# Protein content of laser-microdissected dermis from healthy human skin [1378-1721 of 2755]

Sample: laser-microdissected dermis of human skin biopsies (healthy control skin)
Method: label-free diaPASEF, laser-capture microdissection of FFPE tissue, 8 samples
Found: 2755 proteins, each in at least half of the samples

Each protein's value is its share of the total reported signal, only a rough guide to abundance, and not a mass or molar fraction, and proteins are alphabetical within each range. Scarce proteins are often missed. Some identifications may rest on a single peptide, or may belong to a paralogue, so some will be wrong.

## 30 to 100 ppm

| Gene name | Protein id | Protein |
| --- | --- | --- |
| ABCE1 | P61221 | ATP-binding cassette sub-family E member 1 |
| ACAA1 | P09110 | 3-ketoacyl-CoA thiolase, peroxisomal |
| ACAT2 | Q9BWD1 | Acetyl-CoA acetyltransferase, cytosolic |
| ACLY | P53396 | ATP-citrate synthase |
| ADAR | P55265 | Double-stranded RNA-specific adenosine deaminase |
| ADK | P55263 | Adenosine kinase |
| ADSL | P30566 | Adenylosuccinate lyase |
| AFG3L2 | Q9Y4W6 | Mitochondrial inner membrane m-AAA protease component AFG3L2 |
| AGO1 | Q9UL18 | Protein argonaute-1 |
| AHCYL1 | O43865 | S-adenosylhomocysteine hydrolase-like protein 1 |
| AIMP1 | Q12904 | Aminoacyl tRNA synthase complex-interacting multifunctional protein 1 |
| AIP | O00170 | AH receptor-interacting protein |
| AK4 | P27144 | Adenylate kinase 4, mitochondrial |
| AKR1C2 | P52895 | Aldo-keto reductase family 1 member C2 |
| ALAD | P13716 | Delta-aminolevulinic acid dehydratase |
| ALOX5AP | P20292 | Arachidonate 5-lipoxygenase-activating protein |
| AMDHD2 | Q9Y303 | N-acetylglucosamine-6-phosphate deacetylase |
| AOX1 | Q06278 | Aldehyde oxidase |
| AP3B1 | O00203 | AP-3 complex subunit beta-1 |
| AP3D1 | O14617 | AP-3 complex subunit delta-1 |
| APEH | P13798 | Acylamino-acid-releasing enzyme |
| APPL1 | Q9UKG1 | DCC-interacting protein 13-alpha |
| ARHGAP17 | Q68EM7 | Rho GTPase-activating protein 17 |
| ARHGEF7 | Q14155 | Rho guanine nucleotide exchange factor 7 |
| ARL1 | P40616 | ADP-ribosylation factor-like protein 1 |
| ARL3 | P36405 | ADP-ribosylation factor-like protein 3 |
| ARPC1B | O15143 | Actin-related protein 2/3 complex subunit 1B |
| ASAH1 | Q13510 | Acid ceramidase |
| ATAD3A | Q9NVI7 | ATPase family AAA domain-containing protein 3A |
| ATP6V1A | P38606 | V-type proton ATPase catalytic subunit A |
| BSG | P35613 | Basigin |
| BZW1 | Q7L1Q6 | eIF5-mimic protein 2 |
| C2 | P06681 | Complement C2 |
| C6 | P13671 | Complement component C6 |
| CA2 | P00918 | Carbonic anhydrase 2 |
| CAB39 | Q9Y376 | Calcium-binding protein 39 |
| CAMK2D | Q13557 | Calcium/calmodulin-dependent protein kinase type II subunit delta |
| CARHSP1 | Q9Y2V2 | Calcium-regulated heat-stable protein 1 |
| CARS1 | P49589 | Cysteine--tRNA ligase, cytoplasmic |
| CBR3 | O75828 | Carbonyl reductase [NADPH] 3 |
| CBX3 | Q13185 | Chromobox protein homolog 3 |
| CCDC137 | Q6PK04 | Coiled-coil domain-containing protein 137 |
| CCR7 | P32248 | C-C chemokine receptor type 7 |
| CD248 | Q9HCU0 | Endosialin |
| CD276 | Q5ZPR3 | CD276 antigen |
| CDC37 | Q16543 | Hsp90 co-chaperone Cdc37 |
| CDC42EP4 | Q9H3Q1 | Cdc42 effector protein 4 |
| CDIPT | O14735 | CDP-diacylglycerol--inositol 3-phosphatidyltransferase |
| CFL2 | Q9Y281 | Cofilin-2 |
| CHD4 | Q14839 | Chromodomain-helicase-DNA-binding protein 4 |
| CHMP2A | O43633 | Charged multivesicular body protein 2a |
| CHMP3 | Q9Y3E7 | Charged multivesicular body protein 3 |
| CILP | O75339 | Cartilage intermediate layer protein 1 |
| CLTB | P09497 | Clathrin light chain B |
| CNIH4 | Q9P003 | Protein cornichon homolog 4 |
| CNN2 | Q99439 | Calponin-2 |
| COASY | Q13057 | Bifunctional coenzyme A synthase |
| COLGALT1 | Q8NBJ5 | Procollagen galactosyltransferase 1 |
| COPE | O14579 | Coatomer subunit epsilon |
| COPS3 | Q9UNS2 | COP9 signalosome complex subunit 3 |
| COPS4 | Q9BT78 | COP9 signalosome complex subunit 4 |
| CORO7 | P57737 | Coronin-7 |
| COX7A2 | P14406 | Cytochrome c oxidase subunit 7A2, mitochondrial |
| CTBP1 | Q13363 | C-terminal-binding protein 1 |
| CTSB | P07858 | Cathepsin B |
| DBNL | Q9UJU6 | Drebrin-like protein |
| DCD | P81605 | Dermcidin |
| DCTN4 | Q9UJW0 | Dynactin subunit 4 |
| DDT | P30046 | D-dopachrome decarboxylase |
| DDX19A | Q9NUU7 | ATP-dependent RNA helicase DDX19A |
| DDX23 | Q9BUQ8 | Probable ATP-dependent RNA helicase DDX23 |
| DDX46 | Q7L014 | Probable ATP-dependent RNA helicase DDX46 |
| DHRS7 | Q9Y394 | Dehydrogenase/reductase SDR family member 7 |
| DHX38 | Q92620 | Pre-mRNA-splicing factor ATP-dependent RNA helicase PRP16 |
| DIAPH1 | O60610 | Protein diaphanous homolog 1 |
| DKK2 | Q9UBU2 | Dickkopf-related protein 2 |
| DLAT | P10515 | Dihydrolipoyllysine-residue acetyltransferase component of pyruvate dehydrogenase complex, mitochondrial |
| DNAJA2 | O60884 | DnaJ homolog subfamily A member 2 |
| DNAJC8 | O75937 | DnaJ homolog subfamily C member 8 |
| DPP3 | Q9NY33 | Dipeptidyl peptidase 3 |
| DRG2 | P55039 | Developmentally-regulated GTP-binding protein 2 |
| DSG3 | P32926 | Desmoglein-3 |
| DUSP3 | P51452 | Dual specificity protein phosphatase 3 |
| DYNC1LI2 | O43237 | Cytoplasmic dynein 1 light intermediate chain 2 |
| DYNLL1 | P63167 | Dynein light chain 1, cytoplasmic |
| DYSF | O75923 | Dysferlin |
| EFNB2 | P52799 | Ephrin-B2 |
| EFTUD2 | Q15029 | 116 kDa U5 small nuclear ribonucleoprotein component |
| EIF2B1 | Q14232 | Translation initiation factor eIF2B subunit alpha |
| EIF2B5 | Q13144 | Translation initiation factor eIF2B subunit epsilon |
| EIF2S3 | P41091 | Eukaryotic translation initiation factor 2 subunit 3 |
| EIF3D | O15371 | Eukaryotic translation initiation factor 3 subunit D |
| EIF3I | Q13347 | Eukaryotic translation initiation factor 3 subunit I |
| EIF3L | Q9Y262 | Eukaryotic translation initiation factor 3 subunit L |
| ENDOD1 | O94919 | Endonuclease domain-containing 1 protein |
| EPS15 | P42566 | Epidermal growth factor receptor substrate 15 |
| ERP29 | P30040 | Endoplasmic reticulum resident protein 29 |
| EVPL | Q92817 | Envoplakin |
| EXOC2 | Q96KP1 | Exocyst complex component 2 |
| FAF2 | Q96CS3 | FAS-associated factor 2 |
| FAH | P16930 | Fumarylacetoacetase |
| FAM114A1 | Q8IWE2 | Protein NOXP20 |
| FAM120A | Q9NZB2 | Constitutive coactivator of PPAR-gamma-like protein 1 |
| FAM180A | Q6UWF9 | Protein FAM180A |
| FASN | P49327 | Fatty acid synthase |
| FAU | P62861 | Ubiquitin-like FUBI-ribosomal protein eS30 fusion protein |
| FLOT2 | Q14254 | Flotillin-2 |
| FXR1 | P51114 | RNA-binding protein FXR1 |
| FYCO1 | Q9BQS8 | FYVE and coiled-coil domain-containing protein 1 |
| GART | P22102 | Trifunctional purine biosynthetic protein adenosine-3 |
| GCA | P28676 | Grancalcin |
| GCDH | Q92947 | Glutaryl-CoA dehydrogenase, mitochondrial |
| GFPT1 | Q06210 | Glutamine--fructose-6-phosphate aminotransferase [isomerizing] 1 |
| GIT2 | Q14161 | ARF GTPase-activating protein GIT2 |
| GLG1 | Q92896 | Golgi apparatus protein 1 |
| GLIPR2 | Q9H4G4 | Golgi-associated plant pathogenesis-related protein 1 |
| GNAQ | P50148 | Guanine nucleotide-binding protein G(q) subunit alpha |
| GNB4 | Q9HAV0 | Guanine nucleotide-binding protein subunit beta-4 |
| GOLGA3 | Q08378 | Golgin subfamily A member 3 |
| GOT1 | P17174 | Aspartate aminotransferase, cytoplasmic |
| GPD2 | P43304 | Glycerol-3-phosphate dehydrogenase, mitochondrial |
| GPS1 | Q13098 | COP9 signalosome complex subunit 1 |
| GTF2I | P78347 | General transcription factor II-I |
| H3C1 | P68431 | Histone H3.1 |
| HCFC1 | P51610 | Host cell factor 1 |
| HCLS1 | P14317 | Hematopoietic lineage cell-specific protein |
| HEBP1 | Q9NRV9 | Heme-binding protein 1 |
| HNRNPAB | Q99729 | Heterogeneous nuclear ribonucleoprotein A/B |
| HNRNPUL1 | Q9BUJ2 | Heterogeneous nuclear ribonucleoprotein U-like protein 1 |
| HPCAL1 | P37235 | Hippocalcin-like protein 1 |
| HS1BP3 | Q53T59 | HCLS1-binding protein 3 |
| HSD17B11 | Q8NBQ5 | Estradiol 17-beta-dehydrogenase 11 |
| HSD17B8 | Q92506 | (3R)-3-hydroxyacyl-CoA dehydrogenase |
| HUWE1 | Q7Z6Z7 | E3 ubiquitin-protein ligase HUWE1 |
| IDE | P14735 | Insulin-degrading enzyme |
| IFITM3 | Q01628 | Interferon-induced transmembrane protein 3 |
| IGHV3-64D | A0A0J9YX35 | Immunoglobulin heavy variable 3-64D |
| IGKV2D-24 | A0A075B6R9 | Probable non-functional immunoglobulin kappa variable 2D-24 |
| IGKV2D-30 | A0A075B6S6 | Immunoglobulin kappa variable 2D-30 |
| IGLV3-25 | P01717 | Immunoglobulin lambda variable 3-25 |
| IGLV3-9 | A0A075B6K5 | Immunoglobulin lambda variable 3-9 |
| IPO5 | O00410 | Importin-5 |
| ISOC1 | Q96CN7 | Isochorismatase domain-containing protein 1 |
| ITGA1 | P56199 | Integrin alpha-1 |
| ITGA3 | P26006 | Integrin alpha-3 |
| ITGB5 | P18084 | Integrin beta-5 |
| ITIH3 | Q06033 | Inter-alpha-trypsin inhibitor heavy chain H3 |
| KARS1 | Q15046 | Lysine--tRNA ligase |
| KPNA6 | O60684 | Importin subunit alpha-7 |
| KYAT3 | Q6YP21 | Kynurenine--oxoglutarate transaminase 3 |
| LAMA2 | P24043 | Laminin subunit alpha-2 |
| LAMTOR1 | Q6IAA8 | Ragulator complex protein LAMTOR1 |
| LAMTOR3 | Q9UHA4 | Ragulator complex protein LAMTOR3 |
| LARS1 | Q9P2J5 | Leucine--tRNA ligase, cytoplasmic |
| LDB3 | O75112 | LIM domain-binding protein 3 |
| LETM1 | O95202 | Mitochondrial proton/calcium exchanger protein |
| LIN7C | Q9NUP9 | Protein lin-7 homolog C |
| LONP1 | P36776 | Lon protease homolog, mitochondrial |
| LOXL1 | Q08397 | Lysyl oxidase homolog 1 |
| LPL | P06858 | Lipoprotein lipase |
| LRRC8A | Q8IWT6 | Volume-regulated anion channel subunit LRRC8A |
| LSS | P48449 | Lanosterol synthase |
| LYPLA1 | O75608 | Acyl-protein thioesterase 1 |
| MACF1 | Q9UPN3 | Microtubule-actin cross-linking factor 1, isoforms 1/2/3/4/5 |
| MAGOHB | Q96A72 | Protein mago nashi homolog 2 |
| MAOA | P21397 | Amine oxidase [flavin-containing] A |
| MAP2K2 | P36507 | Dual specificity mitogen-activated protein kinase kinase 2 |
| MAP4K4 | O95819 | Mitogen-activated protein kinase kinase kinase kinase 4 |
| MARS1 | P56192 | Methionine--tRNA ligase, cytoplasmic |
| MCTS1 | Q9ULC4 | Malignant T-cell-amplified sequence 1 |
| MECP2 | P51608 | Methyl-CpG-binding protein 2 |
| MGP | P08493 | Matrix Gla protein |
| MICAL1 | Q8TDZ2 | [F-actin]-monooxygenase MICAL1 |
| MPST | P25325 | 3-mercaptopyruvate sulfurtransferase |
| MTPN | P58546 | Myotrophin |
| MX2 | P20592 | Interferon-induced GTP-binding protein Mx2 |
| MYG1 | Q9HB07 | MYG1 exonuclease |
| MYO18A | Q92614 | Unconventional myosin-XVIIIa |
| NAPG | Q99747 | Gamma-soluble NSF attachment protein |
| NAPRT | Q6XQN6 | Nicotinate phosphoribosyltransferase |
| NAXE | Q8NCW5 | NAD(P)H-hydrate epimerase |
| NCEH1 | Q6PIU2 | Neutral cholesterol ester hydrolase 1 |
| NDUFV2 | P19404 | NADH dehydrogenase [ubiquinone] flavoprotein 2, mitochondrial |
| NFKB1 | P19838 | Nuclear factor NF-kappa-B p105 subunit |
| NIF3L1 | Q9GZT8 | NIF3-like protein 1 |
| NIPSNAP1 | Q9BPW8 | Protein NipSnap homolog 1 |
| NME1 | P15531 | Nucleoside diphosphate kinase A |
| NNMT | P40261 | Nicotinamide N-methyltransferase |
| NPTN | Q9Y639 | Neuroplastin |
| NRP1 | O14786 | Neuropilin-1 |
| NT5C | Q8TCD5 | 5'(3')-deoxyribonucleotidase, cytosolic type |
| NTPCR | Q9BSD7 | Cancer-related nucleoside-triphosphatase |
| NUDT21 | O43809 | Cleavage and polyadenylation specificity factor subunit 5 |
| NUP155 | O75694 | Nuclear pore complex protein Nup155 |
| OPA1 | O60313 | Dynamin-like GTPase OPA1, mitochondrial |
| OSTF1 | Q92882 | Osteoclast-stimulating factor 1 |
| PACSIN2 | Q9UNF0 | Protein kinase C and casein kinase substrate in neurons protein 2 |
| PAICS | P22234 | Bifunctional phosphoribosylaminoimidazole carboxylase/phosphoribosylaminoimidazole succinocarboxamide synthetase |
| PAK2 | Q13177 | Serine/threonine-protein kinase PAK 2 |
| PALM | O75781 | Paralemmin-1 |
| PAX3 | P23760 | Paired box protein Pax-3 |
| PCCA | P05165 | Propionyl-CoA carboxylase alpha chain, mitochondrial |
| PCCB | P05166 | Propionyl-CoA carboxylase beta chain, mitochondrial |
| PCK2 | Q16822 | Phosphoenolpyruvate carboxykinase [GTP], mitochondrial |
| PDGFRB | P09619 | Platelet-derived growth factor receptor beta |
| PDIA5 | Q14554 | Protein disulfide-isomerase A5 |
| PDLIM2 | Q96JY6 | PDZ and LIM domain protein 2 |
| PDLIM3 | Q53GG5 | PDZ and LIM domain protein 3 |
| PDPR | Q8NCN5 | Pyruvate dehydrogenase phosphatase regulatory subunit, mitochondrial |
| PFAS | O15067 | Phosphoribosylformylglycinamidine synthase |
| PGLYRP2 | Q96PD5 | N-acetylmuramoyl-L-alanine amidase |
| PICALM | Q13492 | Phosphatidylinositol-binding clathrin assembly protein |
| PITHD1 | Q9GZP4 | PITH domain-containing protein 1 |
| PITPNB | P48739 | Phosphatidylinositol transfer protein beta isoform |
| PLD3 | Q8IV08 | 5'-3' exonuclease PLD3 |
| PLXNB2 | O15031 | Plexin-B2 |
| POGLUT3 | Q7Z4H8 | Protein O-glucosyltransferase 3 |
| PPP1CC | P36873 | Serine/threonine-protein phosphatase PP1-gamma catalytic subunit |
| PPP2R2A | P63151 | Serine/threonine-protein phosphatase 2A 55 kDa regulatory subunit B alpha isoform |
| PPP2R5D | Q14738 | Serine/threonine-protein phosphatase 2A 56 kDa regulatory subunit delta isoform |
| PRCP | P42785 | Lysosomal Pro-X carboxypeptidase |
| PRMT1 | Q99873 | Protein arginine N-methyltransferase 1 |
| PRMT5 | O14744 | Protein arginine N-methyltransferase 5 |
| PROCR | Q9UNN8 | Endothelial protein C receptor |
| PRPF19 | Q9UMS4 | Pre-mRNA-processing factor 19 |
| PRPH | P41219 | Peripherin |
| PSMB5 | P28074 | Proteasome subunit beta type-5 |
| PSMB7 | Q99436 | Proteasome subunit beta type-7 |
| PSMD14 | O00487 | 26S proteasome non-ATPase regulatory subunit 14 |
| PSMD7 | P51665 | 26S proteasome non-ATPase regulatory subunit 7 |
| PSMD8 | P48556 | 26S proteasome non-ATPase regulatory subunit 8 |
| PSMD9 | O00233 | 26S proteasome non-ATPase regulatory subunit 9 |
| PTK2 | Q05397 | Focal adhesion kinase 1 |
| PTPN23 | Q9H3S7 | Tyrosine-protein phosphatase non-receptor type 23 |
| PTPN6 | P29350 | Tyrosine-protein phosphatase non-receptor type 6 |
| PTPRC | P08575 | Receptor-type tyrosine-protein phosphatase C |
| PTX3 | P26022 | Pentraxin-related protein PTX3 |
| PURA | Q00577 | Transcriptional activator protein Pur-alpha |
| PYGL | P06737 | Glycogen phosphorylase, liver form |
| RAB11FIP1 | Q6WKZ4 | Rab11 family-interacting protein 1 |
| RAB18 | Q9NP72 | Ras-related protein Rab-18 |
| RAB1B | Q9H0U4 | Ras-related protein Rab-1B |
| RAB23 | Q9ULC3 | Ras-related protein Rab-23 |
| RAC2 | P15153 | Ras-related C3 botulinum toxin substrate 2 |
| RALYL | Q86SE5 | RNA-binding Raly-like protein |
| RBBP9 | O75884 | Serine hydrolase RBBP9 |
| RBM12 | Q9NTZ6 | RNA-binding protein 12 |
| RDX | P35241 | Radixin |
| RETREG3 | Q86VR2 | Reticulophagy regulator 3 |
| REV3L | O60673 | DNA polymerase zeta catalytic subunit |
| RFTN1 | Q14699 | Raftlin |
| RO60 | P10155 | RNA-binding protein RO60 |
| ROCK2 | O75116 | Rho-associated protein kinase 2 |
| RPA3 | P35244 | Replication protein A 14 kDa subunit |
| RPL10 | P27635 | Large ribosomal subunit protein uL16 |
| RPL18A | Q02543 | Large ribosomal subunit protein eL20 |
| RPL34 | P49207 | Large ribosomal subunit protein eL34 |
| RPL38 | P63173 | Large ribosomal subunit protein eL38 |
| RPS26 | P62854 | Small ribosomal subunit protein eS26 |
| RRAGA | Q7L523 | Ras-related GTP-binding protein A |
| RSL1D1 | O76021 | Ribosomal L1 domain-containing protein 1 |
| S100A13 | Q99584 | Protein S100-A13 |
| S100A9 | P06702 | Protein S100-A9 |
| SAE1 | Q9UBE0 | SUMO-activating enzyme subunit 1 |
| SAFB | Q15424 | Scaffold attachment factor B1 |
| SART3 | Q15020 | Spliceosome associated factor 3, U4/U6 recycling protein |
| SCAMP2 | O15127 | Secretory carrier-associated membrane protein 2 |
| SCP2 | P22307 | Sterol carrier protein 2 |
| SDC1 | P18827 | Syndecan-1 |
| SEC22B | O75396 | Vesicle-trafficking protein SEC22b |
| SEMA3C | Q99985 | Semaphorin-3C |
| SEPHS1 | P49903 | Selenide, water dikinase 1 |
| SERPINA5 | P05154 | Plasma serine protease inhibitor |
| SF3A2 | Q15428 | Splicing factor 3A subunit 2 |
| SFXN1 | Q9H9B4 | Sideroflexin-1 |
| SGCD | Q92629 | Delta-sarcoglycan |
| SH3GLB2 | Q9NR46 | Endophilin-B2 |
| SH3PXD2B | A1X283 | SH3 and PX domain-containing protein 2B |
| SHMT1 | P34896 | Serine hydroxymethyltransferase, cytosolic |
| SHMT2 | P34897 | Serine hydroxymethyltransferase, mitochondrial |
| SHPK | Q9UHJ6 | Sedoheptulokinase |
| SLC25A1 | P53007 | Tricarboxylate transport protein, mitochondrial |
| SLC25A11 | Q02978 | Mitochondrial 2-oxoglutarate/malate carrier protein |
| SLC25A12 | O75746 | Electrogenic aspartate/glutamate antiporter SLC25A12, mitochondrial |
| SLC66A3 | Q8N755 | Solute carrier family 66 member 3 |
| SLK | Q9H2G2 | STE20-like serine/threonine-protein kinase |
| SMARCC2 | Q8TAQ2 | SWI/SNF complex subunit SMARCC2 |
| SNRNP70 | P08621 | U1 small nuclear ribonucleoprotein 70 kDa |
| SNRPA | P09012 | U1 small nuclear ribonucleoprotein A |
| SNRPA1 | P09661 | U2 small nuclear ribonucleoprotein A' |
| SNX6 | Q9UNH7 | Sorting nexin-6 |
| SPAG9 | O60271 | C-Jun-amino-terminal kinase-interacting protein 4 |
| SPON1 | Q9HCB6 | Spondin-1 |
| SPR | P35270 | Sepiapterin reductase |
| SRP14 | P37108 | Signal recognition particle 14 kDa protein |
| SRSF10 | O75494 | Serine/arginine-rich splicing factor 10 |
| SSR1 | P43307 | Translocon-associated protein subunit alpha |
| STK24 | Q9Y6E0 | Serine/threonine-protein kinase 24 |
| STK4 | Q13043 | Serine/threonine-protein kinase 4 |
| STX12 | Q86Y82 | Syntaxin-12 |
| SUB1 | P53999 | Activated RNA polymerase II transcriptional coactivator p15 |
| SUCLG1 | P53597 | Succinate--CoA ligase [ADP/GDP-forming] subunit alpha, mitochondrial |
| SUSD2 | Q9UGT4 | Sushi domain-containing protein 2 |
| SVIL | O95425 | Supervillin |
| SWAP70 | Q9UH65 | Switch-associated protein 70 |
| SYNE1 | Q8NF91 | Nesprin-1 |
| TAPBP | O15533 | Tapasin |
| TBC1D9B | Q66K14 | TBC1 domain family member 9B |
| THBS2 | P35442 | Thrombospondin-2 |
| THBS3 | P49746 | Thrombospondin-3 |
| TIAL1 | Q01085 | Nucleolysin TIAR |
| TK2 | O00142 | Thymidine kinase 2, mitochondrial |
| TKFC | Q3LXA3 | Triokinase/FMN cyclase |
| TMED7 | Q9Y3B3 | Transmembrane emp24 domain-containing protein 7 |
| TMX1 | Q9H3N1 | Thioredoxin-related transmembrane protein 1 |
| TOLLIP | Q9H0E2 | Toll-interacting protein |
| TOMM22 | Q9NS69 | Mitochondrial import receptor subunit TOM22 homolog |
| TRA2A | Q13595 | Transformer-2 protein homolog alpha |
| TRAP1 | Q12931 | Heat shock protein 75 kDa, mitochondrial |
| TRAPPC3 | O43617 | Trafficking protein particle complex subunit 3 |
| TRIP10 | Q15642 | Cdc42-interacting protein 4 |
| TTC3 | P53804 | E3 ubiquitin-protein ligase TTC3 |
| TUBG1 | P23258 | Tubulin gamma-1 chain |
| TWF1 | Q12792 | Twinfilin-1 |
| TWF2 | Q6IBS0 | Twinfilin-2 |
| UBA2 | Q9UBT2 | SUMO-activating enzyme subunit 2 |
| UBA3 | Q8TBC4 | NEDD8-activating enzyme E1 catalytic subunit |
| UBXN6 | Q9BZV1 | UBX domain-containing protein 6 |
| UPF1 | Q92900 | Regulator of nonsense transcripts 1 |
| UQCRB | P14927 | Cytochrome b-c1 complex subunit 7 |
| UQCRQ | O14949 | Cytochrome b-c1 complex subunit 8 |
| USO1 | O60763 | General vesicular transport factor p115 |
| USP39 | Q53GS9 | Ubiquitin carboxyl-terminal hydrolase 39 |
| USP7 | Q93009 | Ubiquitin carboxyl-terminal hydrolase 7 |
| USP9X | Q93008 | Ubiquitin carboxyl-terminal hydrolase 9X |
| VAC14 | Q08AM6 | Protein VAC14 homolog |
| VAPB | O95292 | Vesicle-associated membrane protein-associated protein B/C |
| VASN | Q6EMK4 | Vasorin |
| VDAC3 | Q9Y277 | Non-selective voltage-gated ion channel VDAC3 |
| VPS13C | Q709C8 | Intermembrane lipid transfer protein VPS13C |
| VPS26B | Q4G0F5 | Vacuolar protein sorting-associated protein 26B |
| WDFY1 | Q8IWB7 | WD repeat and FYVE domain-containing protein 1 |
| YBX3 | P16989 | Y-box-binding protein 3 |
| ZNF224 | Q9NZL3 | Zinc finger protein 224 |